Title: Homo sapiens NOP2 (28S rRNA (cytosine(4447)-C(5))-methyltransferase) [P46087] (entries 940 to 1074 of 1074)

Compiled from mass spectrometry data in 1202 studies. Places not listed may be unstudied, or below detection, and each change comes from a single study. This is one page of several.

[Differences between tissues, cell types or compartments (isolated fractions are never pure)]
Homo sapiens HEK293F cells; nuclear fraction vs cytoplasmic fraction: 17× higher (n=4)
human HEK293T cells expressing cleavable epitope-tagged REEP5; microsomes vs cell lysate: 3.5× higher (n=3)
human HEK293T cells expressing cleavable epitope-tagged SEC61b; microsomes vs cell lysate: 2.3× higher (n=3)
Homo sapiens; HLE cells vs PH5CH hepatocytes: 1.5× higher (n=3)
Homo sapiens; HT-29 cells vs iPSCs: 1.5× higher (n=3)
Homo sapiens; HUVECs vs iPSCs: 3.1× lower (n=3)
Homo sapiens; KURAMOCHI vs OVSAHO cells: 1.5× lower (n=6)
Homo sapiens; KURAMOCHI vs NIHOVCAR3 cells: 2.4× lower (n=6)
Homo sapiens; KURAMOCHI vs CAOV3 cells: 2.6× lower (n=6)
extracellular vesicles from human MDA-MB-231 breast cancer cells; MoVes vs small EVs: 8.7× lower (n=3)
human neural stem cells; nucleus vs whole cell input: 3.4× higher (n=4)
human neural stem cells; nucleus vs cytosol: 3.7× higher (n=4)
Homo sapiens; hSYN1::dTomato+ neurons vs SOX2::EGFP+ progenitors at day 40: 1.4× lower (n=3)
Homo sapiens; stroma vs tumor epithelium: 2.3× lower (n=15)
Homo sapiens; RKO cells vs iPSCs: 2× higher (n=3)
Homo sapiens; SCC-25 cells vs HSC-6 cells: 1.6× lower (n=3)
human SW480 colorectal cancer cells; small extracellular vesicles vs cell lysate: quantified only in SW480 lysate (n=3)
human SW620 colorectal cancer cells; small membrane-bound remnants vs cell lysate: quantified only in SW620 lysate (n=3)

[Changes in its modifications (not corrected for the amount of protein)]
K624 acetylation (P46087): human HAP1 cells; MS-275 (3 µM, 24 h) vs untreated: 1.5× higher (n=3)
K624 acetylation (P46087): human JJN3 multiple myeloma cells; KANSL2 knockout vs wild type: 1.4× higher (n=4)
K76 acetylation (P46087): human HAP1 cells; MS-275 (3 µM, 24 h) vs untreated: 1.3× higher (n=3)
K797 acetylation (P46087): human JJN3 multiple myeloma cells; KANSL2 knockout vs wild type: 1.7× higher (n=4)
K91 acetylation (P46087): human JJN3 multiple myeloma cells; KANSL2 knockout vs wild type: 1.4× higher (n=4)
S181 phosphorylation (P46087): human SW-480 colorectal adenocarcinoma cells; LB-100 (4 µM, 12 h) vs untreated: 2.2× lower (n=4)
S181 and/or T185 phosphorylation (P46087): human retinal pigment epithelial cells; okadaic acid vs untreated: 1.4× lower (n=3)
S181 and/or T185 phosphorylation (P46087): differentiated human SGBS adipocytes at day 12; 2 µM rosiglitazone vs solvent control: 2.4× higher (n=4)
S58 phosphorylation (P46087): human ACHN kidney cancer cells with RICTOR shRNA vs human ACHN kidney cancer cells with scrambled shRNA; RICTOR shRNA vs scrambled shRNA, both not irradiated: 2.5× higher (n=4)
S58 phosphorylation (P46087): human ACHN kidney cancer cells with RICTOR shRNA vs human ACHN kidney cancer cells with scrambled shRNA; RICTOR shRNA vs scrambled shRNA, both after ionizing irradiation: 4.8× higher (n=4)
S58 phosphorylation (P46087): human ACHN kidney cancer cells with scrambled shRNA; 24 h after ionizing irradiation vs not irradiated, scrambled shRNA: 2.9× lower (n=4)
S58 phosphorylation (P46087): human BL-2 Burkitt lymphoma cells; 30 min anti-IgM stimulation vs unstimulated, both with DMSO solvent: 2.6× higher (n=2)
S58 phosphorylation (P46087): human BT-474 cells; 10% serum (10 min) vs untreated: 6.4× higher (n=4)
S58 phosphorylation (P46087): human cardiac myocytes (HCM) in culture; 10% serum (10 min) vs untreated: 8.3× higher (n=4)
S58 phosphorylation (P46087): human DLD-1 cells; 10% serum (10 min) vs untreated: 4.9× higher (n=4)
S58 phosphorylation (P46087): human NCI-H358 lung cancer cells; MRTX1257 (24 h) vs DMSO: 1.7× lower (n=4)
S58 phosphorylation (P46087): human NCI-H358 lung cancer cells; MRTX1257 (72 h) vs DMSO: 1.7× lower (n=4)
S58 phosphorylation (P46087): human HaCaT cells; 10% serum (10 min) vs untreated: 6.3× higher (n=4)
S58 phosphorylation (P46087): human HCT116 cells; Salmonella infection (30 min) vs uninfected: 4.5× higher (n=3)
S58 phosphorylation (P46087): human HCT116 cells; Salmonella infection (2 h) vs uninfected: 2.3× higher (n=3)
S58 phosphorylation (P46087): human HCT116 cells; Salmonella infection for 2 h vs 30 min: 1.8× lower (n=3)
S58 phosphorylation (P46087): human Jurkat T cells; activation for 15 min vs unstimulated: 1.8× higher (n=3)
S58 phosphorylation (P46087): human liver cancer cells; PIM3 overexpression vs control: 1.7× lower (n=3)
S58 phosphorylation (P46087): human MIA PaCa-2 pancreatic cancer cells; MRTX1257 (24 h) vs DMSO: 1.4× lower (n=4)
S58 phosphorylation (P46087): human ML-1 cells; 10% serum (10 min) vs untreated: 2.2× higher (n=4)
S58 phosphorylation (P46087): human OVCAR5 ovarian cancer cells; cisplatin for 24 h vs untreated, V5-CT45 cells: 1.6× lower (n=4)
S58 phosphorylation (P46087): human PANC-1 pancreatic carcinoma cells; vvDD-IL2 vaccinia virus infection vs mock: 1.5× higher (n=4)
S58 phosphorylation (P46087): human retinal pigment epithelial cells; USP7 inhibitor (2 h) vs untreated: 1.9× higher (n=3)
S58 phosphorylation (P46087): human retinal pigment epithelial cells; USP7 inhibitor (4 h) vs untreated: 1.8× higher (n=2)
S58 phosphorylation (P46087): human retinal pigment epithelial cells; okadaic acid vs untreated: 3.4× higher (n=3)
S58 phosphorylation (P46087): human RPE1 epithelial cells; DYRK1B-SFB overexpression (doxycycline, 36 h) vs DYRK1B control line: 1.3× higher (n=2)
S58 phosphorylation (P46087): human RPE-1 retinal pigment epithelial cells; DYRK1A(WT)-SFB overexpression vs parental: 1.4× higher (n=4)
S58 phosphorylation (P46087): human skin-derived mast cells cultured from skin; SCF (8 min) vs untreated: 9.5× higher (n=3)
S58 phosphorylation (P46087): human skin-derived mast cells cultured from skin; SCF (30 min) vs untreated: 8.1× higher (n=3)
S58 phosphorylation (P46087): human skin-derived mast cells cultured from foreskin tissue; SCF (8 min) vs untreated: 9.5× higher (n=3)
S58 phosphorylation (P46087): human skin-derived mast cells cultured from foreskin tissue; SCF (30 min) vs untreated: 8.1× higher (n=3)
S58 phosphorylation (P46087): human pluripotent stem cells differentiating into cerebral organoids; 8 days vs 0 min of differentiation: 1.4× lower (n=4)
S58 phosphorylation (P46087): human SU-DHL-4 cells; additional 10% serum (10 min) vs untreated: 1.7× higher (n=4)
S58 phosphorylation (P46087): human SW-480 colorectal adenocarcinoma cells; LB-100 (4 µM, 12 h) vs untreated: 9.2× higher (n=4)
S616 phosphorylation (P46087): human BL-2 Burkitt lymphoma cells; 30 min anti-IgM stimulation vs unstimulated, both with DMSO solvent: 3.1× lower (n=2)
S616 phosphorylation (P46087): human PANC-1 pancreatic carcinoma cells; vvDD-IL2 vaccinia virus infection vs mock: 1.5× lower (n=4)
S666 phosphorylation (P46087): human BL-2 Burkitt lymphoma cells; 30 min anti-IgM stimulation vs unstimulated, both with DMSO solvent: 1.5× lower (n=2)
S67 phosphorylation (P46087): human DLD-1 cells; 10% serum (10 min) vs untreated: 6.3× lower (n=4)
S67 phosphorylation (P46087): human HepG2 cells; 10% serum (10 min) vs untreated: 3.5× lower (n=4)
S67 phosphorylation (P46087): human HMEC-1 microvascular endothelial cells; cardiac progenitor cell EVs (30 min) vs PBS: 2.2× higher (n=3)
S67 phosphorylation (P46087): human HMEC-1 microvascular endothelial cells; calcium ionophore-derived EVs (30 min) vs PBS: 1.9× higher (n=3)
S67 phosphorylation (P46087): human MDA-MB-231 breast cancer cells; 500 nM HSND80 (24 h) vs DMSO: 2.1× lower (n=4)
S67 phosphorylation (P46087): human PANC-1 pancreatic carcinoma cells; vvDD-IL2 vaccinia virus infection vs mock: 1.6× lower (n=4)
S67 phosphorylation (P46087): human pancreatic ductal adenocarcinoma cells; copanlisib (24 h) vs vehicle control (24 h): 3.5× lower (n=3)
S67 phosphorylation (P46087): human pancreatic ductal adenocarcinoma cells; copanlisib plus subasumstat (24 h) vs vehicle control (24 h): 3.9× lower (n=3)
S67 phosphorylation (P46087): human pluripotent stem cells differentiating into cerebral organoids; 4 days vs 0 min of differentiation: 2.4× lower (n=4)
S67 phosphorylation (P46087): human pluripotent stem cells differentiating into cerebral organoids; 8 days vs 0 min of differentiation: 2.9× lower (n=4)
S675 phosphorylation (P46087): human pancreatic ductal adenocarcinoma cells; copanlisib (24 h) vs vehicle control (24 h): 3.5× lower (n=3)
S675 phosphorylation (P46087): human pancreatic ductal adenocarcinoma cells; copanlisib plus subasumstat (24 h) vs vehicle control (24 h): 3× lower (n=3)
S675 phosphorylation (P46087): human SW-480 colorectal adenocarcinoma cells; LB-100 (4 µM, 12 h) vs untreated: quantified only in LB-100 (n=4)
S732 phosphorylation (P46087): human 5637 bladder cancer cells; hypoxia and glucose deprivation vs normoxia and glucose-replete: 1.6× lower (n=3)
S732 phosphorylation (P46087): FACS-sorted erythroid cells from in vitro differentiation of human CD34+ hematopoietic stem and progenitor cells; orthochromatic stage vs polychromatophilic stage: 5.9× lower (n=4)
S732 phosphorylation (P46087): human NCI-H358 lung cancer cells; MRTX1257 (24 h) vs DMSO: 2.3× lower (n=4)
S732 phosphorylation (P46087): human HMEC-1 microvascular endothelial cells; cardiac progenitor cell EVs (30 min) vs PBS: 2× higher (n=3)
S732 phosphorylation (P46087): human HMEC-1 microvascular endothelial cells; calcium ionophore-derived EVs (30 min) vs PBS: 1.9× higher (n=3)
S732 phosphorylation (P46087): human MIA PaCa-2 pancreatic cancer cells; MRTX1257 (24 h) vs DMSO: 3× lower (n=4)
S732 phosphorylation (P46087): human OVCAR5 ovarian cancer cells; cisplatin for 24 h vs untreated, V5 control cells: 1.9× lower (n=4)
S732 phosphorylation (P46087): human OVCAR5 ovarian cancer cells; cisplatin for 24 h vs untreated, V5-CT45 cells: 2.2× lower (n=4)
S732 phosphorylation (P46087): human pancreatic ductal adenocarcinoma cells; copanlisib (24 h) vs vehicle control (24 h): 2.4× lower (n=3)
S732 phosphorylation (P46087): human pancreatic ductal adenocarcinoma cells; copanlisib plus subasumstat (24 h) vs vehicle control (24 h): 2.3× lower (n=3)
S732 phosphorylation (P46087): human retinal pigment epithelial cells; USP7 inhibitor (2 h) vs untreated: 1.5× lower (n=3)
S732 phosphorylation (P46087): human retinal pigment epithelial cells; USP7 inhibitor (4 h) vs untreated: 1.5× lower (n=2)
S732 phosphorylation (P46087): human RPE1 epithelial cells; DYRK1B-SFB overexpression (doxycycline, 36 h) vs DYRK1B control line: 2.1× lower (n=2)
S732 phosphorylation (P46087): human RPE-1 retinal pigment epithelial cells; DYRK1A(WT)-SFB overexpression vs parental: 1.7× lower (n=4)
S732 phosphorylation (P46087): human RPE-1 retinal pigment epithelial cells; kinase-dead DYRK1A(K188R)-SFB vs wild-type DYRK1A-SFB overexpression: 1.6× higher (n=4)
S732 phosphorylation (P46087): human skin-derived mast cells cultured from skin; SCF (8 min) vs untreated: 1.6× higher (n=3)
S732 phosphorylation (P46087): human skin-derived mast cells cultured from skin; SCF (30 min) vs untreated: 2.5× higher (n=3)
S732 phosphorylation (P46087): human skin-derived mast cells cultured from foreskin tissue; SCF (8 min) vs untreated: 1.6× higher (n=3)
S732 phosphorylation (P46087): human skin-derived mast cells cultured from foreskin tissue; SCF (30 min) vs untreated: 2.5× higher (n=3)
S732 phosphorylation (P46087): human pluripotent stem cells differentiating into cerebral organoids; 4 days vs 0 min of differentiation: 1.9× lower (n=4)
S732 phosphorylation (P46087): human pluripotent stem cells differentiating into cerebral organoids; 8 days vs 0 min of differentiation: 2.6× lower (n=4)
S732 phosphorylation (P46087): human SW837 colorectal cancer cells; MRTX1257 (24 h) vs DMSO: 1.8× lower (n=4)
S732 phosphorylation (P46087): human U251 glioblastoma cells; 10 µM ALGERNON (72 h) vs untreated: 1.8× higher (n=4)
S786 phosphorylation (P46087): human 5637 bladder cancer cells; hypoxia and glucose deprivation vs normoxia and glucose-replete: 2.5× lower (n=3)
S786 phosphorylation (P46087): FACS-sorted erythroid cells from in vitro differentiation of human CD34+ hematopoietic stem and progenitor cells; orthochromatic stage vs polychromatophilic stage: 3.3× lower (n=4)
S786 phosphorylation (P46087): human NCI-H358 lung cancer cells; MRTX1257 (24 h) vs DMSO: 2× lower (n=4)
S786 phosphorylation (P46087): human HCT116 cells; Salmonella infection (30 min) vs uninfected: 2.1× lower (n=3)
S786 phosphorylation (P46087): human HMEC-1 microvascular endothelial cells; cardiac progenitor cell EVs (30 min) vs PBS: 1.7× higher (n=3)
S786 phosphorylation (P46087): human HMEC-1 microvascular endothelial cells; calcium ionophore-derived EVs (30 min) vs PBS: 2.1× higher (n=3)
S786 phosphorylation (P46087): human Jurkat T cells; activation for 6 h vs unstimulated: 2.1× higher (n=3)
S786 phosphorylation (P46087): human MIA PaCa-2 pancreatic cancer cells; MRTX1257 (24 h) vs DMSO: 2.4× lower (n=4)
S786 phosphorylation (P46087): human OVCAR5 ovarian cancer cells; cisplatin for 24 h vs untreated, V5-CT45 cells: 3× lower (n=4)
S786 phosphorylation (P46087): human pancreatic ductal adenocarcinoma cells; copanlisib (24 h) vs vehicle control (24 h): 2.5× lower (n=3)
S786 phosphorylation (P46087): human pancreatic ductal adenocarcinoma cells; copanlisib plus subasumstat (24 h) vs vehicle control (24 h): 2.3× lower (n=3)
S786 phosphorylation (P46087): human retinal pigment epithelial cells; okadaic acid vs untreated: 1.4× lower (n=3)
S786 phosphorylation (P46087): human RPE1 epithelial cells; DYRK1B-SFB overexpression (doxycycline, 36 h) vs DYRK1B control line: 1.8× lower (n=2)
S786 phosphorylation (P46087): human RPE-1 retinal pigment epithelial cells; DYRK1A(WT)-SFB overexpression vs parental: 1.7× lower (n=4)
S786 phosphorylation (P46087): human RPE-1 retinal pigment epithelial cells; kinase-dead DYRK1A(K188R)-SFB vs wild-type DYRK1A-SFB overexpression: 1.7× higher (n=4)
S786 phosphorylation (P46087): human pluripotent stem cells differentiating into cerebral organoids; 4 days vs 0 min of differentiation: 1.8× lower (n=4)
S786 phosphorylation (P46087): human pluripotent stem cells differentiating into cerebral organoids; 8 days vs 0 min of differentiation: 2.2× lower (n=4)
S786 phosphorylation (P46087): human SW837 colorectal cancer cells; MRTX1257 (24 h) vs DMSO: 2× lower (n=4)
S786 phosphorylation (P46087): human U251 glioblastoma cells; 10 µM ALGERNON (72 h) vs untreated: 2.3× higher (n=4)
S786 phosphorylation (P46087): human U251 glioblastoma cells carrying doxycycline-inducible shRNA; DYRK1A knockdown (doxycycline 72 h) vs same cells without doxycycline: 1.7× higher (n=4)
S807 phosphorylation (P46087): human pancreatic ductal adenocarcinoma cells; copanlisib plus subasumstat (24 h) vs vehicle control (24 h): 2× lower (n=3)
S812 phosphorylation (P46087): human MIA PaCa-2 pancreatic cancer cells; MRTX1257 (24 h) vs DMSO: 1.4× lower (n=4)
S812 phosphorylation (P46087): human OVCAR5 ovarian cancer cells; cisplatin for 24 h vs untreated, V5 control cells: 1.8× lower (n=4)
S812 phosphorylation (P46087): human OVCAR5 ovarian cancer cells; cisplatin for 24 h vs untreated, V5-CT45 cells: 1.8× lower (n=4)
S812 phosphorylation (P46087): human pancreatic ductal adenocarcinoma cells; copanlisib (24 h) vs vehicle control (24 h): 1.7× lower (n=3)
S812 phosphorylation (P46087): human pancreatic ductal adenocarcinoma cells; copanlisib plus subasumstat (24 h) vs vehicle control (24 h): 1.7× lower (n=3)
S812 phosphorylation (P46087): human retinal pigment epithelial cells; okadaic acid vs untreated: 1.7× lower (n=3)
S812 phosphorylation (P46087): human RPE-1 retinal pigment epithelial cells; kinase-dead DYRK1A(K188R)-SFB vs wild-type DYRK1A-SFB overexpression: 1.6× higher (n=4)
S812 phosphorylation (P46087): human SW-480 colorectal adenocarcinoma cells; LB-100 (4 µM, 12 h) vs untreated: 2× higher (n=4)
S96 phosphorylation (P46087): human cardiac myocytes (HCM) in culture; 10% serum (10 min) vs untreated: 7.8× lower (n=4)
T185 phosphorylation (P46087): human SW-480 colorectal adenocarcinoma cells; LB-100 (4 µM, 12 h) vs untreated: 1.8× lower (n=4)
T185 phosphorylation (P46087): human SW837 colorectal cancer cells; MRTX1257 (72 h) vs DMSO: 1.7× higher (n=4)
T195 phosphorylation (P46087): human 59M ovarian cancer cells; CT45 siRNA vs control siRNA, untreated: 2× lower (n=4)
T195 phosphorylation (P46087): human MIA PaCa-2 pancreatic cancer cells; MRTX1257 (24 h) vs DMSO: 1.3× lower (n=4)
T195 phosphorylation (P46087): human OVCAR5 ovarian cancer cells; cisplatin for 24 h vs untreated, V5 control cells: 2.6× lower (n=4)
T195 phosphorylation (P46087): human pluripotent stem cells differentiating into cerebral organoids; 8 days vs 0 min of differentiation: 1.6× lower (n=4)
T195 phosphorylation (P46087): human U251 glioblastoma cells; 10 µM L41 (72 h) vs untreated: 2× lower (n=4)
T603 phosphorylation (P46087): human cardiac myocytes (HCM) in culture; 10% serum (10 min) vs untreated: 14× higher (n=4)
T603 phosphorylation (P46087): human HaCaT cells; 10% serum (10 min) vs untreated: 1.6× higher (n=4)